**Homo sapiens Large proline-rich protein BAG6 (BAG6) [P46379] (entries 1 to 226 of 907)**

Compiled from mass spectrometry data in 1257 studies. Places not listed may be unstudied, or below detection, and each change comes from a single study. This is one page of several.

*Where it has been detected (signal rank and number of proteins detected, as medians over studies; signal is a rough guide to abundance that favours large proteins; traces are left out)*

- iPSC-derived midbrain progenitor cells  #170 of 6700 (1 study)
- HCT-15 cells  #370 of 5900 (2 studies, 230 to 510)
- prostate cancer cells  #420 of 7100 (3 studies, 360 to 890)
- medulloblastoma tumor  #500 of 8300 (1 study)
- SNU-423 cells  #480 of 6600 (1 study)
- HCCLM3 cells  #460 of 5800 (1 study)
- MUTZ-3 cells  #400 of 4200 (1 study)
- RERF-LC-KJ cells  #390 of 3300 (1 study)
- CHP-212 cells  #310 of 1900 (1 study)
- ABC-1 cells  #410 of 3300 (1 study)
- melanoma  #650 of 7300 (3 studies, 520 to 1800)
- MFM223 and MDA-MB-231 cells  #650 of 6900 (1 study)
- trophectoderm-like cells  #730 of 8600 (1 study)
- VL-17A cells  #620 of 6100 (1 study)
- naive pluripotent stem cells  #520 of 4300 (1 study)
- H1299 cells  #680 of 7300 (3 studies, 660 to 840)
- Hep3B2.1-7 cells  #650 of 6600 (1 study)
- GSC456 glioblastoma stem cells  #680 of 7000 (1 study)
- 1321N1 cells  #850 of 11000 (1 study)
- MCF7 and T47D cells  #710 of 7400 (1 study)
- LGG275 astrocytoma cells  #610 of 5300 (1 study)
- cultured cancer cells  #760 of 8300 (1 study)
- C-28/I2 cells  #530 of 3800 (1 study)
- EGI-1 cells  #650 of 5800 (1 study)
- NT2-D1 cells  #610 of 4800 (1 study)
- TEX cells  #730 of 6800 (1 study)
- lymphoma cell lines  #850 of 9100 (1 study)
- MDA-MB-468 cells  #680 of 5600 (5 studies, 320 to 1100)
- MD55A3 cells  #810 of 7700 (1 study)
- hESC-derived organoids  #790 of 7200 (1 study)
- Calu-3 cells (Homo sapiens with Severe acute respiratory syndrome coronavirus 2)  #820 of 7400 (4 studies, 750 to 980)
- LNCaP AI cells  #790 of 6700 (1 study)
- OVCAR-8 cells  #740 of 6000 (3 studies, 730 to 1100)
- SK-MEL-2 cells  #780 of 6600 (1 study)
- SNU-387 cells  #770 of 6300 (2 studies, 220 to 1300)
- SU.86.86 cells  #870 of 7900 (1 study)
- DAOY cells  #750 of 5900 (2 studies, 690 to 820)
- SW1990 cells  #820 of 7000 (1 study)
- medulloblastoma  #890 of 7700 (2 studies, 480 to 1300)
- NB1 cells  #920 of 8300 (2 studies, 650 to 1200)
- hepatic progenitor cells  #590 of 3400 (1 study)
- Flp-In 293 cells  #890 of 7700 (1 study)
- PNT1A cells  #740 of 5300 (1 study)
- cancer cell lines  #850 of 6900 (2 studies, 720 to 980)
- urothelial tumoroids  #630 of 3800 (1 study)
- MEL202 R625G-DEG cells  #910 of 7900 (1 study)
- Flp-In T-REx 293 cells  #940 of 8300 (1 study)
- sperm  #660 of 4000 (7 studies, 540 to 1300)
- SNU-C5 cells (Homo sapiens with Escherichia coli)  #990 of 9100 (1 study)
- QBI-293 cells  #870 of 7000 (1 study)
- MM6 cells  #810 of 5900 (1 study)
- K029A cells  #860 of 6600 (1 study)
- stem cell-derived islets  #730 of 4700 (1 study)
- Mono-Mac-6 cells  #830 of 6000 (1 study)
- liver sinusoidal endothelial cells  #890 of 6800 (1 study)
- embryoid bodies  #920 of 7200 (1 study)
- EOL-1 cells  #830 of 5900 (1 study)
- urothelial tumor cells  #670 of 3700 (1 study)
- WM239A cells  #930 of 7200 (1 study)
- Calu-3 cells  #950 of 7400 (2 studies, 850 to 1000)
- KBM-7 cells  #960 of 7500 (1 study)
- PL-21 cells  #840 of 5700 (1 study)
- SCC13 cells  #730 of 4400 (1 study)
- Huh7 cells (Homo sapiens with SARS coronavirus)  #890 of 6500 (1 study)
- KG-1 cells  #870 of 6000 (1 study)
- glioma stem cells  #950 of 7000 (3 studies, 870 to 2900)
- MDA-MB-231-LM2 cells  #840 of 5600 (1 study)
- Panc 10.05 cells  #840 of 5500 (1 study)
- H4 cells  #810 of 5100 (1 study)
- BT-474 cells  #870 of 5800 (4 studies, 560 to 1000)
- HT-29 cells  #990 of 7500 (5 studies, 820 to 1400)
- ES-2 cells  #800 of 4800 (1 study)
- SW480 cells  #940 of 6700 (8 studies, middle half 870 to 1200)
- OECM-1 cells  #940 of 6700 (1 study)
- KYSE-270 cells  #1000 of 8300 (1 study)
- SW1463 cells  #1100 of 8600 (1 study)
- OV81.2 cells  #990 of 7200 (1 study)
- patient-derived tumoroids  #950 of 6600 (1 study)
- WM-266-4 cells  #580 of 2500 (1 study)
- bronchial epithelial cells (Homo sapiens with Severe acute respiratory syndrome coronavirus 2)  #850 of 5400 (1 study)
- HAP1 cells  #980 of 7000 (11 studies, middle half 720 to 1100)
- pancreatic stellate cells  #760 of 4200 (1 study)
- induced pluripotent stem cells  #980 of 7000 (20 studies, middle half 820 to 1200)
- SET-2 cells  #910 of 5900 (1 study)
- bone marrow stromal stem cells  #720 of 3700 (1 study)
- GP2d cells  #940 of 6200 (1 study)
- bronchial epithelial cells (Homo sapiens with Severe acute respiratory syndrome-related coronavirus)  #880 of 5400 (1 study)
- intestinal organoid monolayers (Homo sapiens with microbial community)  #950 of 6300 (1 study)
- SK-N-BE(2) cells  #970 of 6600 (2 studies, 730 to 1200)
- UT-7 cells  #920 of 5900 (1 study)
- H9 embryonic stem cells  #820 of 4600 (1 study)
- SNU-C5 cells  #1100 of 8000 (1 study)
- JHOC-5 cells  #1000 of 6900 (2 studies, 760 to 1300)
- colon organoids  #900 of 5400 (2 studies, 680 to 1100)
- TT cells  #1100 of 8100 (1 study)
- MCF-7 cells  #800 of 4200 (36 studies, middle half 630 to 1000)
- SKM-1 cells  #960 of 6000 (1 study)
- Ewing sarcoma cells  #1100 of 7300 (1 study)
- SD-1 cells  #950 of 5700 (1 study)
- K562 cells  #960 of 5800 (23 studies, middle half 680 to 1100)
- Patu-T cells  #660 of 2800 (1 study)
- Huh1 cells  #970 of 5900 (2 studies, 460 to 1500)
- stem cell-derived cerebral organoids  #950 of 5600 (1 study)
- A2780 cells  #1000 of 6100 (4 studies, 800 to 1500)
- KG-1a cells  #990 of 6000 (1 study)
- T47D cells  #840 of 4300 (8 studies, middle half 650 to 1200)
- LM3 cells  #930 of 5300 (1 study)
- U937 cells  #950 of 5400 (6 studies, 830 to 2100)
- OCI-AML5 cells  #990 of 5900 (1 study)
- JeKo-1 cells  #960 of 5500 (1 study)
- PC-3 cells  #990 of 5800 (10 studies, middle half 790 to 1300)
- IGROV1 cells  #930 of 5200 (1 study)
- jejunal enteroids  #1100 of 6700 (1 study)
- OE33 cells  #880 of 4600 (2 studies, 490 to 1300)
- ML-2 cells  #1000 of 5800 (1 study)
- SU-DIPGXIII cells  #670 of 2600 (1 study)
- endothelial cells  #860 of 4300 (1 study)
- HEK293A cells  #870 of 4400 (1 study)
- B-ALL cells  #560 of 1800 (1 study)
- RC-K8 cells  #1200 of 7800 (1 study)
- dentate gyrus  #920 of 4900 (1 study)
- iPS cells  #820 of 3800 (4 studies, 740 to 1200)
- lymphoblastoid cells  #800 of 3600 (2 studies, 400 to 1200)
- UMRC-2 cells  #650 of 2400 (1 study)
- A1847 cells  #880 of 4400 (1 study)
- NCI-H23 cells  #980 of 5400 (2 studies, 560 to 1400)
- RKO cells  #970 of 5200 (9 studies, middle half 830 to 1500)
- iPSC-derived neural cells  #1200 of 8300 (1 study)
- LM2 cells  #1200 of 7400 (1 study)
- BeWo b30 cells  #850 of 4000 (1 study)
- NCI-H1568 cells  #1100 of 7200 (1 study)
- LS180 cells  #1400 of 11000 (1 study)
- ERα-CALUX cells  #930 of 4700 (1 study)
- SIG-M5 cells  #1000 of 5800 (1 study)
- A673 cells  #1000 of 5900 (2 studies, 810 to 1300)
- COR-L24 cells  #1300 of 8500 (1 study)
- RPMI-8226 cells  #1100 of 6200 (2 studies, 990 to 1100)
- MO3.13 cells  #610 of 2000 (3 studies, 510 to 1100)
- CaOV3 cells  #970 of 5000 (1 study)
- SH-SY5Y cells  #1200 of 7100 (16 studies, middle half 980 to 1500)
- U1 cells (Homo sapiens with Human immunodeficiency virus 1)  #1100 of 6400 (1 study)
- MCF7-TR cells  #490 of 1300 (1 study)
- U-87 MG cells  #1200 of 7400 (3 studies, 1100 to 1400)
- oocytes  #610 of 1900 (1 study)
- SK-BR-3 cells  #1000 of 5600 (3 studies, 870 to 1500)
- D283 Med cells  #1400 of 9600 (1 study)
- esophagus  #950 of 4600 (4 studies, 530 to 1600)
- GAMG cells  #1200 of 7000 (2 studies, 650 to 1700)
- SW620 cells  #1100 of 6500 (5 studies, 850 to 2100)
- EBC-1 cells  #990 of 5000 (2 studies, 730 to 1300)
- PLB-985 cells  #1100 of 5900 (1 study)
- OVSAHO cells  #1000 of 5000 (1 study)
- HEK293T cells  #1000 of 5100 (48 studies, middle half 840 to 1100)
- SW48 cells  #830 of 3400 (1 study)
- SK-MEL-28 cells  #1200 of 7000 (2 studies, 660 to 1700)
- middle temporal gyrus  #810 of 3200 (1 study)
- SeAx cells  #840 of 3500 (1 study)
- MNT-1 cells  #1100 of 5800 (2 studies, 470 to 1700)
- prefrontal cortex  #1300 of 8500 (1 study)
- anterior lens capsule  #1100 of 5500 (1 study)
- ovarian tumor  #1200 of 7300 (3 studies, 780 to 2100)
- NCI-H292 cells  #650 of 2000 (1 study)
- kidney endothelial cells  #1300 of 8500 (1 study)
- HEK293 cells  #1100 of 5500 (51 studies, middle half 910 to 1500)
- NCI-H1975 cells  #1100 of 5500 (2 studies, 900 to 1200)
- brain endothelial cells  #1300 of 8500 (1 study)
- SUM159PT cells  #1100 of 5600 (6 studies, 880 to 2600)
- adrenal medulla  #720 of 2400 (1 study)
- SK-MEL-147 cells  #1300 of 8000 (1 study)
- LP-1 cells  #1300 of 8100 (1 study)
- T-REx-293 cells  #1200 of 7100 (2 studies, 640 to 1800)
- reticulocytes  #500 of 1200 (1 study)
- Jurkat cells  #1200 of 6200 (17 studies, middle half 1100 to 1400)
- NCI-H2030 cells  #1100 of 5600 (2 studies, 1000 to 1200)
- CCRF-CEM cells  #890 of 3600 (1 study)
- NCI-H660 cells  #1400 of 9500 (1 study)
- gastric cancer cell lines  #1300 of 7500 (1 study)
- brain microvascular endothelial cells  #1000 of 4900 (5 studies, 930 to 1500)
- LUHMES cells  #1000 of 4700 (2 studies, 900 to 1100)
- BT-20 cells  #1200 of 6000 (2 studies, 1000 to 1300)
- OMM2.3 cells  #850 of 3300 (1 study)
- H441 cells  #1300 of 7700 (2 studies, 1100 to 1500)
- iPSC-derived cardiomyocyte differentiation culture  #990 of 4400 (1 study)
- Huh7 cells (Homo sapiens with MERS coronavirus)  #1200 of 6900 (1 study)
- sensorimotor cortex  #850 of 3200 (1 study)
- H1688 cells  #700 of 2200 (1 study)
- A549 cells (Homo sapiens with Influenza B virus)  #1100 of 5300 (1 study)
- Caki-2 cells  #860 of 3300 (1 study)
- Panc-1 cells  #1100 of 5600 (8 studies, middle half 960 to 1300)
- NCH82 cells  #770 of 2600 (1 study)
- enteroids  #1200 of 6300 (1 study)
- KARPAS-45 cells  #880 of 3400 (1 study)
- HK-2 cells  #1000 of 4600 (2 studies, 510 to 1600)
- blood  #890 of 3400 (1 study)
- cardiac endothelial cells  #1400 of 8400 (1 study)
- 22Rv1 cells  #1100 of 5100 (8 studies, middle half 1000 to 1300)
- NALM-6 cells  #1400 of 8100 (1 study)
- OCI-Ly1 cells  #1400 of 7900 (1 study)
- cholangiocytes  #1300 of 7500 (1 study)
- lung endothelial cells  #1400 of 8500 (1 study)
- CD4+ T cells  #1300 of 7700 (3 studies, 1100 to 2600)
- BJ-5ta cells  #1200 of 6400 (1 study)
- blood outgrowth endothelial cells  #1400 of 8300 (1 study)
- cortical organoids  #1100 of 4900 (4 studies, 710 to 1600)
- P12-ICHIKAWA cells  #890 of 3300 (1 study)
- premotor cortex  #940 of 3700 (1 study)
- podocytes  #760 of 2400 (1 study)
- Caco-2 cells (Homo sapiens with Severe acute respiratory syndrome coronavirus 2)  #1100 of 5100 (4 studies, 23 to 1400)
- cervical squamous cell carcinoma cells  #1200 of 6300 (1 study)
- MV4-11 cells  #1200 of 6300 (6 studies, 970 to 1800)
- HSC-6 cells  #880 of 3200 (1 study)
- H1792 cells  #840 of 2900 (1 study)
- testis  #1200 of 5700 (1 study)
- KURAMOCHI cells  #1100 of 5100 (1 study)
- HBEC3-KT cells  #1100 of 4600 (1 study)
- MOLM-13 cells  #1100 of 4800 (4 studies, 710 to 1900)
- trophoblast stem cells  #1100 of 5200 (2 studies, 510 to 1800)
- MDA-MB-415 cells  #1000 of 4000 (1 study)
- LNCaP cells  #1100 of 5000 (8 studies, middle half 920 to 1400)
- LPS141 cells  #1300 of 6600 (1 study)
- AC16 cells  #1300 of 6500 (2 studies, 1200 to 1300)
- entorhinal cortex  #1100 of 4800 (1 study)
- HCT116 cells  #1100 of 4900 (33 studies, middle half 910 to 1500)
- SK-N-BE(2) cells (Homo sapiens with Human alphaherpesvirus 3)  #1200 of 5600 (1 study)
- perirhinal cortex  #1100 of 4900 (1 study)
- dermis  #800 of 2500 (2 studies, 310 to 1300)